**Bacteroides thetaiotaomicron BT_2361, HTH cro/C1-type domain-containing protein**

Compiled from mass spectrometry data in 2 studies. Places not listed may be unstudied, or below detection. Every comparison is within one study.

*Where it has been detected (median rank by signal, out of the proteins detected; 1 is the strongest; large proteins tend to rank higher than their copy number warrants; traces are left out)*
cultured cells  no. 1200 of 2200 (1 study)

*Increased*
egg-white protein vs glucose as sole carbon source [Bacteroides thetaiotaomicron VPI-5482 cultures in minimal medium]: quantified only in Egg white (n=3)
mucin vs glucose as sole carbon source [Bacteroides thetaiotaomicron VPI-5482 cultures in minimal medium]: quantified only in Mucin (n=3)
soy protein vs glucose as sole carbon source [Bacteroides thetaiotaomicron VPI-5482 cultures in minimal medium]: quantified only in Soy protein (n=3)
yeast protein vs glucose as sole carbon source [Bacteroides thetaiotaomicron VPI-5482 cultures in minimal medium]: quantified only in Yeast protein (n=3)